Title: acnB, Aconitate hydratase B, Pseudomonas putida

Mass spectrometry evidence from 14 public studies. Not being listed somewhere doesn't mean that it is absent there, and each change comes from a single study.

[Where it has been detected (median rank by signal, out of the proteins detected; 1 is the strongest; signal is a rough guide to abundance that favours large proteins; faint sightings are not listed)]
- cultured cells; #18 of 2000 (14 studies, middle half 14 to 50)

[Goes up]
- Pseudomonas putida KT2440 wild-type strain cultures; acetate vs glucose as carbon source: 3.1-fold (n=3)
- Pseudomonas putida KT2440 wild-type strain cultures; glucose with acetate vs glucose alone: 2.9-fold (n=3)
- rhamnolipid-producing Pseudomonas putida JAG1 (KT2440 derivative) cells grown in M9 mineral medium; acetate vs glucose as sole carbon source: 5-fold (n=5)

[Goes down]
- Pseudomonas putida KT2440 cultures; CRISPRi of PP_0226, PP_2339, PP_3365 vs control strain: 2-fold (n=3)